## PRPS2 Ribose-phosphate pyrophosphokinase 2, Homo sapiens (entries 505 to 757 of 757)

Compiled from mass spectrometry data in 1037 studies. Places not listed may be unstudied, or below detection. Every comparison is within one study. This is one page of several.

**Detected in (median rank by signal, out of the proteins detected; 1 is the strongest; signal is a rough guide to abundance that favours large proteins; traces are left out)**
* OE33 cells: rank 2300 of 4600 (2 studies, 2100 to 2600)
* luminal progenitor cells: rank 2600 of 5800 (1 study)
* iPSC-derived podocytes: rank 2000 of 3400 (1 study)
* cerebral cortex: rank 2700 of 6200 (2 studies, 2200 to 3300)
* MDA-MB-231-LM2 cells: rank 2600 of 5600 (1 study)
* skin fibroblasts: rank 2300 of 4500 (6 studies, 1700 to 6100)
* endothelial cells: rank 2300 of 4300 (1 study)
* brain microvascular endothelial cells: rank 2400 of 4500 (4 studies, 2100 to 2800)
* cytotrophoblast progenitor cells: rank 1900 of 2900 (1 study)
* foreskin fibroblasts: rank 3000 of 7200 (1 study)
* pancreatic islets: rank 2700 of 5800 (2 studies, 2100 to 3400)
* A549-hACE2 cells: rank 3000 of 6700 (1 study)
* A549-hACE2 cells (Homo sapiens with Severe acute respiratory syndrome coronavirus 2): rank 3000 of 6700 (1 study)
* ileum: rank 2200 of 3500 (1 study)
* IGROV1 cells: rank 2600 of 5200 (1 study)
* ARPE-19 cells: rank 3000 of 6600 (2 studies, 2200 to 3700)
* H9 embryonic stem cells: rank 2500 of 4600 (1 study)
* A431/CCKBR cells: rank 2200 of 3500 (1 study)
* HEL cells: rank 2700 of 5500 (1 study)
* brainstem organoids: rank 2000 of 3000 (1 study)
* liver sinusoidal endothelial cells: rank 3000 of 6800 (1 study)
* A1847 cells: rank 2400 of 4400 (1 study)
* iPSC-derived neural cells: rank 3300 of 8300 (1 study)
* peripheral blood leukemia cells: rank 2800 of 5600 (3 studies, 2700 to 3100)
* urinary bladder: rank 2500 of 4600 (1 study)
* hippocampal graft (Homo sapiens with Mus musculus): rank 3200 of 7600 (1 study)
* A549 cells (Homo sapiens with Simian adenovirus Y25 with Severe acute respiratory syndrome coronavirus 2): rank 3000 of 6400 (1 study)
* iPSC-derived astrocytes (Homo sapiens with JC polyomavirus): rank 3300 of 7600 (1 study)
* white matter: rank 2800 of 5200 (2 studies, 2000 to 3500)
* prostate cancer cells: rank 3500 of 8400 (2 studies, 2000 to 4900)
* iPSC-derived neuronal cells: rank 3300 of 7600 (1 study)
* soleus muscle: rank 2900 of 5800 (1 study)
* HLE-B3 cells: rank 2600 of 4600 (1 study)
* pericytes: rank 3100 of 6500 (1 study)
* cancer-associated fibroblasts: rank 3200 of 6700 (2 studies, 2300 to 4000)
* TIG-3 cells: rank 3200 of 6700 (1 study)
* iPSC-derived cardiac cells: rank 3200 of 6800 (1 study)
* ME-1 cells: rank 3000 of 5800 (1 study)
* placental villi: rank 2200 of 3200 (1 study)
* HEK293T cells (Homo sapiens with Severe acute respiratory syndrome coronavirus 2): rank 2800 of 5200 (1 study)
* acute myeloid leukemia cells: rank 2600 of 4300 (1 study)
* pancreatic tumor epithelium: rank 2200 of 3200 (1 study)
* metastatic pancreatic ductal adenocarcinoma tumor: rank 3300 of 7000 (1 study)
* pericytes (Homo sapiens with Human immunodeficiency virus 1 with Severe acute respiratory syndrome coronavirus 2): rank 3300 of 6500 (1 study)
* iPSC-derived neurons: rank 3200 of 6300 (2 studies, 3000 to 3400)
* iPSC-derived midbrain dopaminergic neurons: rank 3400 of 6800 (2 studies, 2700 to 4100)
* Huh7 cells (Homo sapiens with Severe acute respiratory syndrome coronavirus 2): rank 2700 of 4200 (1 study)
* substantia nigra: rank 3000 of 5200 (1 study)
* embryoid bodies: rank 3500 of 7200 (1 study)
* pericytes (Homo sapiens with Severe acute respiratory syndrome coronavirus 2): rank 3400 of 6500 (1 study)
* BE(2)-C cells: rank 3100 of 5400 (2 studies, 1700 to 4500)
* LNCaP AI cells: rank 3500 of 6700 (1 study)
* patient-derived glioblastoma cells: rank 2800 of 4100 (1 study)
* fibroblasts (Homo sapiens with Human betaherpesvirus 5): rank 3600 of 6900 (1 study)
* low-grade serous ovarian carcinoma cell lines: rank 3200 of 5500 (1 study)
* peripheral blood AML blasts: rank 3300 of 5500 (1 study)
* RH36 cells: rank 2900 of 4300 (1 study)
* ES-2 cells: rank 3100 of 4800 (1 study)
* hepatic stellate cells: rank 3500 of 6400 (1 study)
* Burkitt lymphoma tumor: rank 3100 of 4900 (1 study)
* iPSC-derived astrocytes: rank 3500 of 6100 (2 studies, 3400 to 3600)
* kidney tubular epithelial cells: rank 4300 of 9200 (1 study)
* pluripotent stem cells: rank 3400 of 5600 (1 study)
* NALM-6 cells: rank 4100 of 8100 (1 study)
* osteosarcoma cells: rank 3900 of 7100 (1 study)
* bone marrow mesenchymal stem cells: rank 3400 of 5500 (2 studies, 2500 to 4400)
* SK-N-BE(2) cells (Homo sapiens with Human alphaherpesvirus 3): rank 3500 of 5600 (1 study)
* NIH:OVCAR-3 cells: rank 3300 of 4900 (1 study)
* dermal microvascular endothelial cells: rank 3800 of 6700 (2 studies, 3200 to 4500)
* midbrain organoids: rank 3800 of 6300 (1 study)
* ovarian clear cell carcinoma cells: rank 3800 of 6100 (1 study)
* LM2 cells: rank 4100 of 7400 (1 study)
* blastocyst: rank 3700 of 5800 (1 study)
* OCI-Ly1 cells: rank 4500 of 7900 (1 study)
* induced hepatocytes: rank 3900 of 5900 (1 study)
* prefrontal cortex: rank 4800 of 8500 (1 study)
* JJN-3 cells: rank 4800 of 8400 (1 study)
* lentoid bodies: rank 5000 of 8700 (1 study)
* giant cell tumor of bone cells: rank 4500 of 7000 (1 study)
* synovial membrane: rank 4500 of 7000 (1 study)
* RC-K8 cells: rank 5000 of 7800 (1 study)
* SU.86.86 cells: rank 5100 of 7900 (1 study)
* Ewing sarcoma cells: rank 4900 of 7300 (1 study)
* NCI-H929 cells: rank 5400 of 8500 (1 study)
* D283 Med cells: rank 5800 of 9600 (1 study)

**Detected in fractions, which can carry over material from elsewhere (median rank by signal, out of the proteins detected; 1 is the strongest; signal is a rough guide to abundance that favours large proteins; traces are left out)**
* endometrial tumor, extracellular vesicles: rank 84 of 900 (1 study)
* MIA PaCa-2 cells, membranes: rank 160 of 2300 (1 study)
* BJAB cells, cell surface: rank 140 of 940 (1 study)
* HEK293F cells, cytoplasm: rank 490 of 5700 (1 study)
* BLaER1 cells, chromatin: rank 480 of 4800 (1 study)
* HEK293F cells, cytosol: rank 420 of 2900 (1 study)
* HCT116 cells, cytoplasm: rank 460 of 2700 (1 study)
* fibroblasts, cytosol: rank 720 of 6100 (1 study)
* AMO-1 cells, cell surface: rank 550 of 3300 (1 study)
* BEAS-2B cells, cytoplasm: rank 600 of 3800 (1 study)
* fibroblasts, cytosol (Homo sapiens with Murine respirovirus): rank 770 of 5900 (1 study)
* 16HBE14o- cells, microvesicles: rank 640 of 3800 (1 study)
* retina, extracellular vesicles: rank 380 of 1300 (1 study)
* MIA PaCa-2 cells, culture medium: rank 540 of 2500 (1 study)
* Jurkat cells, extracellular vesicles: rank 720 of 4100 (2 studies, 690 to 760)
* T128 cells, cell surface: rank 640 of 2800 (1 study)
* MDA-MB-231 cells, cytosol: rank 800 of 4200 (1 study)
* 16HBE14o- cells, microvesicles (Homo sapiens with Mycobacteroides abscessus): rank 980 of 4500 (1 study)
* NCCIT cells, membranes: rank 960 of 3400 (1 study)
* RPMI 8226 cells, cell surface: rank 970 of 3400 (1 study)
* HEK293T cells, microsomes: rank 1400 of 5600 (1 study)
* neuroblastoma xenograft, plasma membrane: rank 1300 of 4500 (1 study)
* IMR-90 cells, insoluble fraction: rank 2100 of 7300 (1 study)

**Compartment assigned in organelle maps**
* proteasome: U2OS cells, A549 cells
* cytosol: NCI-H1975 cells, HEK293 cells

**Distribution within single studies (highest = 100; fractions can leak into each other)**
* RKO cells 100, induced pluripotent stem cells 40, HT-29 cells 33
* ACHN cells 100, Caki-1 cells 93, A-498 cells 82, Caki-2 cells 69, down to ECRF24 cells 45
* PL-21 cells 100, SIG-M5 cells 84, ML-2 cells 81, EOL-1 cells 80, down to ME-1 cells 28
* SH-4 cells 100, SK-MEL-1 cells 60, A375 cells 54, SK-MEL-3 cells 48, down to RPMI-7951 cells 34
* DND-41 cells 100, Kasumi-10 cells 100, ALL-SIL cells 95, TANOUE cells 88, down to SUP-B15 cells 19
* COR-L24 cells 100, KYSE-270 cells 42, SU.86.86 cells 10
* MKN cells 100, NUGC cells 26, HFE cells 19
* Jurkat cells 100, HEK293T cells 60, SK-N-AS cells 49, CAL-33 cells 46
* HEK293T cells 100, HCT116 cells 92, RPE1 cells 72, U2OS cells 47
* HLE cells 100, HLF cells 31, SNU-182 cells 29, PH5CH hepatocytes 25, down to Huh7 cells 5
* NCI-H1975 cells 100, Jurkat cells 96, A431 cells 88, SK-MEL-147 cells 79, down to MCF7 cells 41
* MIA PaCa-2 cells 100, PANC-1 cells 73, SW1990 cells 72, AsPC-1 cells 67, down to HPAC cells 47
* HLE cells 100, PH5CM-LTb1 cells 33, HLF cells 31, SNU-182 cells 29, down to Huh7 cells 5
* NCI-H1975 cells culture medium 100, NCI-H1437 cells culture medium 90, NCI-H23 cells culture medium 37
* A2780 cells 100, OVSAHO cells 94, JHOC-5 cells 73, SK-OV-3 cells 72, down to CaOV3 cells 37
* fractions of neural stem cells: cytosol 100, whole 83, nucleus 21
* fractions of HEK293T cells: microsomes 100, whole 99, REEP5-positive ER membrane vesicles 38
* fractions of HEK293T cells: whole 100, microsomes 66, SEC61b-positive ER membrane vesicles 21
* fractions of MDA-MB-231 cells: motile vesicles 100, blebbisomes 95, small extracellular vesicles 86, large extracellular vesicles 34

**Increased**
* human 22Rv1 prostate cancer cells vs human RWPE-1 benign prostate epithelial cells | 22Rv1 prostate cancer cells vs benign RWPE-1 cells, both in MEM | 1.6x (n=3)
* human BT-549 breast cancer cells vs human MCF-10A breast epithelial cells | BT-549 triple-negative breast cancer cells vs non-tumorigenic MCF-10A cells | 1.8x (n=9)
* human Calu-3 cells | SARS-CoV-2 infection (24 h) vs mock | 2.3x (n=3)
* human H9 embryonic stem cells grown on Matrigel after passage on mouse feeder fibroblasts | DAP5 shRNA knockdown vs non-targeting shRNA | 2.2x (n=4)
* patient-derived GNS166 glioma stem cells | 5 µM DDI199 (48 h) vs untreated | 2.3x (n=3)
* patient-derived GNS166 glioma stem cells cultured as adherent neural stem cell cultures | 5 µM FRB44 vs untreated | 1.6x (n=4)
* patient-derived GNS166 glioma stem cells cultured as adherent neural stem cell cultures | 5 µM FRB56 vs untreated | 1.5x (n=4)
* human HEK293T cells | MG132 vs DMSO in cysteine-free medium | 2.2x (n=4)
* human HT-29 colorectal adenocarcinoma cells | 25 µM mitragynine (24 h) vs DMSO vehicle | 1.6x (n=5)
* H9 human embryonic stem cells differentiating into induced neurons by NGN2 induction | day 1 vs day 0 of neuronal differentiation | 1.3x (n=2)
* human induced pluripotent stem cells 201B7 vs human dermal fibroblasts HDF1388 in culture | iPSC 201B7 vs parental dermal fibroblasts | 1.8x (n=3)
* lysosomes isolated by Lyso-IP from human K562 CRISPRi cells (total lysosomal extract) | ATP6V1E1 knockdown vs non-targeting control | 1.4x (n=3)
* human K562 chronic myeloid leukemia cells and their imatinib-resistant derivative ImR | imatinib-resistant ImR vs parental K562, both drug-free | 1.6x (n=4)
* kidney organoids differentiated from human induced pluripotent stem cells | day 34 vs day 22 of differentiation | 1.9x (n=3)
* human LNCaP prostate cancer cells vs human RWPE-1 benign prostate epithelial cells | LNCaP prostate cancer cells vs benign RWPE-1 cells, both in MEM | 2x (n=3)
* early-stage non-small cell lung cancer tumours | large cell neuroendocrine carcinoma vs adenocarcinoma | 1.4x (n=10)
* human MDA-MB-231 triple-negative breast cancer cells | cisplatin-resistant vs cisplatin-sensitive | 1.8x (n=3)
* human MDA-MB-231 breast cancer cells vs human MCF-10A breast epithelial cells | MDA-MB-231 triple-negative breast cancer cells vs non-tumorigenic MCF-10A cells | 2.4x (n=9)
* human MDA-MB-231BR breast cancer cells | Plasmax vs DMEM culture medium | quantified only in Plasmax (n=3)
* formalin-fixed paraffin-embedded pancreas tissue from people | acinar cell carcinoma vs normal | 1.7x (n=9)
* pancreatic cells differentiated in vitro from human embryonic stem cell line HUES8 | day 59 duct-like organoids vs day 13 pancreatic progenitors | 1.4x (n=3)
* single human PC3 prostate cancer cells | cisplatin-induced drug-resistant cells vs parental | 3.6x (n=72)
* human RPE1 cells arrested in G1 with palbociclib | palbociclib alone (enlarged) vs palbociclib plus Torin1 for 6 days | 2.1x (n=3)
* human RPE1 cells arrested in G1 with palbociclib | enlarged cells vs contact-inhibited cells, both in palbociclib for 6 days | 1.8x (n=3)

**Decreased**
* adrenal gland tissue from children | adrenocortical tumour vs normal adrenal tissue | 2.3x (n=32)
* human ASC/TERT1 adipose-derived mesenchymal stem cells carrying an empty vector | osteogenic induction for 14 days vs growth medium (day 0), mock control cells | 1.7x (n=3)
* human ASC/TERT1 adipose-derived mesenchymal stem cells carrying a control shRNA vector | osteogenic induction for 14 days vs growth medium (day 0), control shRNA cells | 1.6x (n=3)
* human cerebral organoids derived from stem cells | day 70 vs day 0 of differentiation | 1.4x (n=4)
* human cerebral organoids derived from stem cells | day 120 vs day 0 of differentiation | 1.5x (n=4)
* 10-week cortical organoids differentiated from human induced pluripotent stem cells vs human induced pluripotent stem cells (UCLiOO017-A-1 line) | cortical organoids (BrainPhys medium) vs undifferentiated iPSCs | 1.8x (n=3)
* embryoid bodies differentiated from human hi12 iPSCs vs human hi12 induced pluripotent stem cells | embryoid bodies vs iPSCs | 1.3x (n=3)
* human EW-22 Ewing sarcoma cells with doxycycline-inducible EWSR1-FLI1 shRNA | doxycycline-induced EWSR1-FLI1 knockdown vs untreated | 1.8x (n=3)
* laser-microdissected epithelial cells from human fallopian tube lesions and high-grade serous carcinoma | invasive carcinoma vs FOXJ1-negative epithelium | 2.1x (n=6)
* human HEK293T cells | chronic heat stress 39 °C for 1 day vs 37 °C, wild type | 1.7x (n=3)
* human HEK293T cells | cPDS vs untreated | 1.6x (n=5)
* human induced pluripotent stem cells undergoing hepatogenic differentiation | day 20 of HC3X differentiation vs day 0 undifferentiated | 6.8x (n=4)
* human embryonic stem cell-derived skeletal muscle myotubes (GENEA016 line) differentiated in culture | follistatin vs untreated | 1.6x (n=3)
* human hTERT RPE-1 retinal pigment epithelial cells | ionizing radiation-induced senescence vs proliferating cells | 1.9x (n=4)
* induced hepatocytes differentiated from human iPSCs in culture vs human induced pluripotent stem cells | induced hepatocytes vs iPSCs, both control | 2.1x (n=5)
* human hiPSC-derived Ngn2-induced neurons vs human hiPSCs | Ngn2-induced neurons (18 days) vs hiPSCs | 6.3x (n=2)
* H9 human embryonic stem cells differentiating into induced neurons by NGN2 induction | day 6 vs day 0 of neuronal differentiation | 1.9x (n=2)
* H9 human embryonic stem cells differentiating into induced neurons by NGN2 induction | day 8 vs day 0 of neuronal differentiation | 1.7x (n=2)
* H9 human embryonic stem cells differentiating into induced neurons by NGN2 induction | day 10 vs day 0 of neuronal differentiation | 1.8x (n=2)
* H9 human embryonic stem cells differentiating into induced neurons by NGN2 induction | day 12 vs day 0 of neuronal differentiation | 2.1x (n=2)
* human iPSC-derived NGN2-induced glial-free excitatory neurons (igNeurons) differentiated from iPSCs | 9 days of differentiation vs undifferentiated iPSCs | quantified only in iPSC day 0 (n=3)
* human iPSC-derived cardiomyocytes | day 60 vs day 5 of maturation, wild type | 3.3x (n=3)
* human iPSC-derived cardiomyocytes | day 60 vs day 5 of maturation, cTnC D65A mutant | 2.5x (n=3)
* human KOLF2.1J iPSCs differentiated into neurons in culture | day 3 of neuronal differentiation vs undifferentiated iPSCs | 1.7x (n=5)
* human KOLF2.1J iPSCs differentiated into neurons in culture | day 7 of neuronal differentiation vs undifferentiated iPSCs | 3.5x (n=5)
* human KOLF2.1J iPSCs differentiated into neurons in culture | day 10 of neuronal differentiation vs undifferentiated iPSCs | 4.8x (n=5)
* human KOLF2.1J iPSCs differentiated into neurons in culture | day 14 of neuronal differentiation vs undifferentiated iPSCs | 4.8x (n=5)
* human KOLF2.1J iPSCs differentiated into neurons in culture | day 21 of neuronal differentiation vs undifferentiated iPSCs | 5.4x (n=5)
* human NGN3-inducible iPSC-derived neurons (NGN3m line) differentiated in culture | day 3 vs day 0 of doxycycline-induced NGN3 differentiation | 2.4x (n=3)
* human NGN3-inducible iPSC-derived neurons (NGN3m line) differentiated in culture | day 5 vs day 0 of doxycycline-induced NGN3 differentiation | 2.8x (n=3)
* human Ff-I01 iPSCs differentiated into hepatocyte-like cells in 2D culture | day 4 of differentiation vs day 0 iPSCs | 2.7x (n=2)
* human Ff-I01 iPSCs differentiated into hepatocyte-like cells in 2D culture | day 7 of differentiation vs day 0 iPSCs | 6.4x (n=3)
* human Ff-I01 iPSCs differentiated into hepatocyte-like cells in 2D culture | day 9 of differentiation vs day 0 iPSCs | 4.9x (n=3)
* human Ff-I01 iPSCs differentiated into hepatocyte-like cells in 2D culture | day 11 of differentiation vs day 0 iPSCs | 5.8x (n=3); this study has 3 more such comparisons
* human jejunal enteroids derived from adult stem cells | basal-out suspension culture vs Matrigel culture, both in differentiation medium for 6 days | 1.8x (n=4)
* human jejunal enteroids derived from adult stem cells | apical-out suspension culture vs Matrigel culture, both in differentiation medium for 6 days | 2.6x (n=4)
* human K562 cells with SNORD127 gene inactivated | PMA vs untreated, in SNORD127-inactivated cells | 1.6x (n=3)
* human K562 cells with SNORD98 gene inactivated | PMA vs untreated, in SNORD98-inactivated cells | 1.6x (n=4)
* immortalized human KM155C25 skeletal muscle satellite cells | differentiation day 3 (72 h) vs proliferating myoblasts (day -1) | 1.4x (n=3)
* immortalized human KM155C25 skeletal muscle satellite cells | differentiation day 4 (96 h) vs proliferating myoblasts (day -1) | 1.5x (n=3)
* liver tissue from patients with hepatocellular carcinoma | hepatocellular carcinoma tumor vs adjacent non-tumor tissue | 2.1x (n=124)
* RIPA-soluble protein fraction of human liver tissue | severe alcohol-related hepatitis vs healthy liver | 1.9x (n=11)
* RIPA-soluble protein fraction of human liver tissue | alcohol-related cirrhosis vs healthy liver | 1.6x (n=11)
* monocyte-derived myeloid cells from healthy human blood donors vs monocytes from healthy human blood donors | M1 macrophages vs monocytes | 2.7x (n=3)
* monocyte-derived myeloid cells from healthy human blood donors vs monocytes from healthy human blood donors | M2 macrophages vs monocytes | 2.2x (n=3)
* human MCF10A cells | TGF-β1 (10 days) vs untreated | 1.4x (n=2)
* human MDA-MB-231 breast cancer cells | palbociclib (7 days) vs DMSO, in serum-containing medium | 1.4x (n=2)
* human MDA-MB-231 breast cancer cells | palbociclib (7 days) vs DMSO, serum-free medium for the last 24 h | 1.5x (n=3)
* serum-free culture medium of human MDA-MB-231 breast cancer cells | palbociclib (7 days) vs DMSO | 1.3x (n=3)
* human MHH-ES-1 Ewing sarcoma cells with doxycycline-inducible EWSR1-FLI1 shRNA | doxycycline-induced EWSR1-FLI1 knockdown vs untreated | 1.7x (n=3)
* human OMM2.5 uveal melanoma cells expressing Cas9 with a doxycycline-inducible CDS2 sgRNA | doxycycline-induced CDS2 knockout vs DMSO vehicle | 1.5x (n=3)
* human PaTu-8902 pancreatic cancer cells | 500 nM brequinar (7 days) vs DMSO | 1.4x (n=3)
* human RD-ES Ewing sarcoma cells with doxycycline-inducible EWSR1-FLI1 shRNA | doxycycline-induced EWSR1-FLI1 knockdown vs untreated | 1.5x (n=3)
* human ReNcell neural stem cells differentiated into neurons | day 3 vs day 0 of neuronal induction, 2D culture | 1.4x (n=2)
* human ReNcell neural stem cells differentiated into neurons | day 8 vs day 0 of neuronal induction, 2D culture | 1.9x (n=2)
* human ReNcell neural stem cells differentiated into neurons | day 18 vs day 0 of neuronal induction, 2D culture | 1.7x (n=2)
* human SH-SY5Y neuroblastoma cells | retinoic acid (7 days) vs vehicle | quantified only in vehicle 7 d (n=3)
* human SH-SY5Y neuroblastoma cells | differentiated vs undifferentiated, wild type | 1.9x (n=3)
* patient-derived SU-DIPGXIII diffuse midline glioma cells | FB23-2 (8 µM, 24 h) vs DMSO | 1.7x (n=3)
* human SUM159 breast cancer cells | MZ1-resistant vs parental | 2x (n=4)
* human SW620 colorectal cancer cells | oxaliplatin vs untreated, both with scramble siRNA | 3.3x (n=3)
* human SW620 colorectal cancer cells | oxaliplatin vs untreated, both with OGT knockdown | 3.4x (n=3)
* human SW620 colorectal adenocarcinoma cells | Pladienolide B (1.5 nM, 48 h) vs untreated | 1.3x (n=3)
* human THP-1 cells | Semliki Forest virus infection vs mock | 1.6x (n=4)
* extracellular vesicles from human U266 multiple myeloma cells vs extracellular vesicles from human MM.1s multiple myeloma cells | U266 EVs vs MM.1s EVs | 3.8x (n=3)
* human VL-17A cells (HepG2 derivative overexpressing alcohol dehydrogenase and CYP2E1) | 100 mM ethanol for 48 h vs untreated | 1.7x (n=5)
* human WaGa Merkel cell carcinoma cells | TA shRNA knockdown vs no knockdown, both with doxycycline for 9 days | 2.1x (n=3)
* human WaGa Merkel cell carcinoma cells | TA shRNA knockdown vs wild type (10 days) | 2x (n=3)

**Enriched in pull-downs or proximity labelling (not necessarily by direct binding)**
* BioID streptavidin pull-downs of BirA*-GR from human Flp-In T-REx 293 cells vs streptavidin pull-downs of BirA* control from human Flp-In T-REx 293 cells | BirA*-GR pull-down vs BirA* alone, both vehicle-treated | 2.5x (n=2)
* streptavidin pull-downs of biotinylated proteins from human Flp-In T-REx 293 cells expressing FLAG-TurboID constructs | FLAG-TurboID-UPF1 vs FLAG-TurboID alone, in SMG7 knockout cells with SMG5 knockdown | quantified only in UPF1 KO+SMG5 KD (n=3)
* acyl-biotin exchange streptavidin pull-downs from human HEK293 cells | hydroxylamine-treated (S-palmitoylated protein enrichment) vs no hydroxylamine control | quantified only in hydroxylamine (n=4)
* Strep affinity pull-downs from human HEK293T cells | TwinStrep-AMPK alpha1 pull-down vs vector control pull-down | 4.5x (n=3)
* Strep-tag pull-downs from human HEK293T cell lysate with recombinant H1.2 bait vs Strep-tag pull-downs from human HEK293T cell lysate with no bait protein | H1.2 pull-down vs beads only | quantified only in H1.2 wild-type (n=3)
* anti-HA pull-downs from human HEK293T AIFM1 knockout cells | AIFM1-HA pull-down vs mock | 2.4x (n=4)
* anti-FLAG pull-downs from human HKE3 colorectal cancer cells | FLAG-PRKD1 pull-down vs empty vector pull-down | 2.4x (n=6)
* avidin pull-downs of biotinylated proteins from human MDA-MB-231 breast cancer cells stably expressing BirA* fusions, grown on gelatin with biotin | Tks5-BirA* pull-down vs BirA* alone pull-down | 3.3x (n=2)
* avidin pull-downs of biotinylated proteins from human MDA-MB-231 breast cancer cells stably expressing BirA* fusions, grown on gelatin with biotin | DeltaPX-Tks5-BirA* pull-down vs BirA* alone pull-down | 2.5x (n=2)
* streptavidin pull-downs from human U87MG glioma cells | endocytosed biotinylated capture vs control capture, normoxia | 4.2x (n=3)

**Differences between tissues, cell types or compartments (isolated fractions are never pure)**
* FACS-sorted T cell populations from peripheral blood of healthy adult volunteers | MAIT cells vs non-MAIT CD3+ T cells | 2.3x lower (n=3)
* Homo sapiens CD4+ T cells | nucleus vs cytosol, resting cells | 2.4x lower (n=3)
* Homo sapiens CD4+ T cells | membrane/organelle fraction vs cytosol, resting cells | 2.6x lower (n=3)
* cortical brain tissue of healthy adult humans | isolated cerebral vessels vs bulk cortical tissue | 3x lower (n=4)
* conditioned medium of human DiFi colorectal cancer cells | supermeres vs extracellular vesicle pellet, 3D culture | 9.9x lower (n=3)
* Homo sapiens | foreskin fibroblasts vs HS980 embryonic stem cells | 1.6x lower (n=3)
* Homo sapiens HEK293F cells | nuclear fraction vs cytoplasmic fraction | 18x lower (n=4)
* human HEK293T cells expressing cleavable epitope-tagged SEC61b | microsomes vs cell lysate | 1.5x lower (n=3)
* Homo sapiens | HepG2 cells vs PH5CH hepatocytes | 2x lower (n=3)
* Homo sapiens | HLE cells vs PH5CH hepatocytes | 3.1x higher (n=3)
* Homo sapiens | Huh-7 Lunet hepatoma cells vs HEK293 cells | quantified only in HEK293 (n=4)
* Homo sapiens | KURAMOCHI vs OVSAHO cells | 2.5x lower (n=6)
* human neural stem cells | nucleus vs whole cell input | 3.3x lower (n=4)
* human neural stem cells | nucleus vs cytosol | 4.2x lower (n=4)
* Homo sapiens | islets vs exocrine tissue, non-pregnant | 1.7x lower (n=6)
* Homo sapiens | RKO cells vs iPSCs | 2.5x higher (n=3)
* human SW620 colorectal cancer cells | small extracellular vesicles vs cell lysate | 3.2x lower (n=3)
* human SW620 colorectal cancer cells | large extracellular vesicles vs cell lysate | 1.6x lower (n=3)
* Homo sapiens trophectoderm stem cells | extracellular vesicles vs whole cell lysate | 2.5x higher (n=6)

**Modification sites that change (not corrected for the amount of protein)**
* K280 acetylation (P11908): human HAP1 cells | HDAC3 knockout with catalytically inactive HDAC3 vs wild type | 1.5x lower (n=3)
* T272 phosphorylation (P11908): human pluripotent stem cells differentiating into cerebral organoids | 1 day vs 0 min of differentiation | 1.3x higher (n=4)
* T272 phosphorylation (P11908): human pluripotent stem cells differentiating into cerebral organoids | 8 days vs 0 min of differentiation | 1.5x higher (n=4)